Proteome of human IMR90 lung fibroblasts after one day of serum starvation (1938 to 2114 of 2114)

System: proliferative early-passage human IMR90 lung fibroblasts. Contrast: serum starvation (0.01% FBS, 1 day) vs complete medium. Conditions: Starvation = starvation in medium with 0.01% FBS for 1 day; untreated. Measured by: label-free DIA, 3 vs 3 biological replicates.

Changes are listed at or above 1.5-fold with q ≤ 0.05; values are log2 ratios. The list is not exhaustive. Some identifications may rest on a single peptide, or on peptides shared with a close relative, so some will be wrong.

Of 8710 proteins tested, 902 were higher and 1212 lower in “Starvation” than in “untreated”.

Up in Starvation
Symbol	Log2 fold change	q
TTC7B	+0.6	0.0004
CYP20A1	+0.6	5e-05
HIF1AN	+0.6	1e-05
RABAC1	+0.6	0.0003
LONP1	+0.6	1e-05
NHLRC3	+0.6	0.004
PPM1A	+0.6	8e-05
STAT2	+0.6	4e-05
KANK2	+0.6	1e-05
TRIM62	+0.6	0.007
MEGF8	+0.6	0.02
STS	+0.6	0.01
RMC1	+0.6	2e-05
DPP3	+0.6	5e-06

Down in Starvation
Gene	Log2 fold change	q
C19orf25	-0.6	0.02
TTC31	-0.6	0.02
PPP1R14B	-0.6	5e-05
NOSIP	-0.6	9e-06
FBXO28	-0.6	0.002
TENM3	-0.6	0.0001
UBE2G2	-0.6	0.0002
PHIP	-0.6	7e-05
ZNHIT2	-0.6	0.002
TAF13	-0.6	0.02
TPM2	-0.6	0.001
INIP	-0.6	0.02
PLCB4	-0.6	0.003
CEP44	-0.6	0.004
FZD7	-0.6	0.0003
SUMO3	-0.6	0.001
CCNH	-0.6	0.0007
GRSF1	-0.6	7e-06
SLC7A2	-0.6	0.0001
GRAMD1B	-0.6	0.04
H2AX	-0.6	0.0005
CEP20	-0.6	0.0003
KMT2B	-0.6	0.003
POC5	-0.6	0.005
SESTD1	-0.6	0.0004
VOPP1	-0.6	0.01
PKIG	-0.6	0.04
GSTCD	-0.6	0.0003
POLR1F	-0.6	0.0001
AGTPBP1	-0.6	0.004
FABP4	-0.6	0.002
PBRM1	-0.6	2e-05
CD68	-0.6	0.0001
BRD1	-0.6	0.0001
PUS10	-0.6	0.009
NRK	-0.6	0.0009
FBXO33	-0.6	0.002
TAF9B	-0.6	0.001
DDX5	-0.6	2e-06
MPP1	-0.6	1e-05
DDX49	-0.6	0.0006
DCAF16	-0.6	0.0006
NIPA2	-0.6	0.003
SDHAF2	-0.6	0.0002
ACADVL	-0.6	4e-06
NCOA4	-0.6	6e-05
STRIP2	-0.6	0.03
POLR1D	-0.6	0.0008
DOHH	-0.6	7e-05
TLK2	-0.6	0.0006
THOC3	-0.6	1e-05
SHKBP1	-0.6	7e-05
KAT2A	-0.6	0.01
MORF4L1	-0.6	4e-05
FAM133B	-0.6	0.02
NAB2	-0.6	2e-05
ALG8	-0.6	0.004
COX7C	-0.6	0.02
KIFBP	-0.6	5e-06
ARSJ	-0.6	0.001
TAF2	-0.6	0.0002
DDX10	-0.6	7e-05
BIRC2	-0.6	0.0002
FOXJ2	-0.6	0.01
LRP12	-0.6	0.001
MMACHC	-0.6	0.02
C18orf25	-0.6	0.0002
RBM7	-0.6	9e-05
ZNRD2	-0.6	0.0001
TRIM26	-0.6	6e-05
ZFAND2B	-0.6	0.0003
HRH1	-0.6	0.01
ZBTB38	-0.6	0.007
ICE1	-0.6	0.003
KANSL3	-0.6	0.003
NCBP1	-0.6	4e-05
RPAP2	-0.6	0.002
MRM3	-0.6	0.002
CD274	-0.6	0.001
CDC27	-0.6	3e-05
C1QTNF5	-0.6	0.01
STRBP	-0.6	9e-05
MED22	-0.6	0.01
IGFBP3	-0.6	0.006
NDFIP1	-0.6	0.0001
NFIC	-0.6	0.002
HMGN3	-0.6	0.03
AMMECR1L	-0.6	0.03
DMAC2	-0.6	0.0004
TARS2	-0.6	0.0002
PNKP	-0.6	9e-05
SLX4	-0.6	0.02
ZNF185	-0.6	0.0001
LRRC8E	-0.6	0.002
UTP20	-0.6	1e-05
PRAG1	-0.6	0.0003
MIEF2	-0.6	0.007
HAUS4	-0.6	0.0003
GNL3L	-0.6	0.0001
RAB3A	-0.6	0.001
DUS1L	-0.6	0.01
KRT19	-0.6	3e-05
C8orf33	-0.6	0.0005
USP36	-0.6	0.0003
KCTD20	-0.6	0.04
PHF6	-0.6	3e-05
SELENOO	-0.6	0.03
TCF12	-0.6	0.001
EXOSC2	-0.6	4e-05
ZCCHC4	-0.6	0.004
TM2D1	-0.6	0.007
PPARD	-0.6	0.004
ARID4B	-0.6	0.0008
FRYL	-0.6	3e-05
TCF25	-0.6	4e-05
PNISR	-0.6	0.009
ATP8B1	-0.6	0.0002
NELFE	-0.6	0.0001
TRIT1	-0.6	0.02
RBBP7	-0.6	6e-06
ZNF148	-0.6	0.0003
TBC1D1	-0.6	0.002
NCEH1	-0.6	4e-05
PUS7L	-0.6	0.0003
MDN1	-0.6	7e-05
BTBD7	-0.6	0.04
ORC1	-0.6	0.01
COL4A1	-0.6	0.0009
CERK	-0.6	0.0002
MTR	-0.6	9e-06
HCFC2	-0.6	0.0001
EFS	-0.6	8e-05
RCE1	-0.6	0.0003
LAYN	-0.6	0.002
PPM1G	-0.6	4e-06
CMTR1	-0.6	5e-05
BUD13	-0.6	0.0001
HUS1	-0.6	0.002
C1GALT1C1	-0.6	0.0002
GTF3C3	-0.6	0.0001
CTNNAL1	-0.6	0.0003
RCC2	-0.6	1e-05
TICAM2	-0.6	0.01
WDR54	-0.6	0.0002
FOSL2	-0.6	0.001
NTMT1	-0.6	0.0003
RPUSD4	-0.6	0.003
NUDT15	-0.6	0.0001
PDS5B	-0.6	0.0001
SLC25A16	-0.6	0.001
ZNF277	-0.6	0.02
TTI1	-0.6	0.0002
RAD1	-0.6	0.002
ANKRD50	-0.6	0.0004
CHMP1A	-0.6	2e-05
HERC4	-0.6	8e-06
KDM2B	-0.6	0.006
RBM3	-0.6	0.0003
KDM1A	-0.6	0.0002
EXOSC8	-0.6	3e-05
RUNX2	-0.6	0.002
SRP14	-0.6	0.0001
SZRD1	-0.6	0.001